Ndufaf1 Complex I intermediate-associated protein 30 mitochondrial in Mesocricetus auratus [A0A1U7Q314]

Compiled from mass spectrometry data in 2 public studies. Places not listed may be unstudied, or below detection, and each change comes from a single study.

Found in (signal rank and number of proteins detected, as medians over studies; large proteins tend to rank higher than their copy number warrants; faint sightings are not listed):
BHK-21 cells  no. 2100 of 7000 (1 study)
inferior colliculus  no. 1800 of 5000 (1 study)

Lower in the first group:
hamster BHK-21 fibroblast cells; 4 °C cold exposure vs 37 °C: 1.3× (n=4)